## pilI – Protein PilI, Pseudomonas aeruginosa

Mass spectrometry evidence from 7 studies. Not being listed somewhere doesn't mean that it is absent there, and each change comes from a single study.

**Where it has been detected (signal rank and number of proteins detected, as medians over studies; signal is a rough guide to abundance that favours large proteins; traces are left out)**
cultured cells [no. 1900 of 3800 (7 studies, 280 to 2200)]
intracellular in epithelial cells (Pseudomonas aeruginosa with Homo sapiens) [no. 2200 of 4200 (1 study)]

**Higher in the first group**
Pseudomonas aeruginosa UCBPP-PA14 cells in MOPS minimal medium | nutrient-replete growth vs 48 h nitrogen starvation | 2.1x (n=4)

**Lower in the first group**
Pseudomonas aeruginosa clinical isolate LESB58 grown in cation-adjusted Mueller-Hinton broth | hydrogen peroxide (2 h) vs untreated 2 h control | 1.8x (n=4)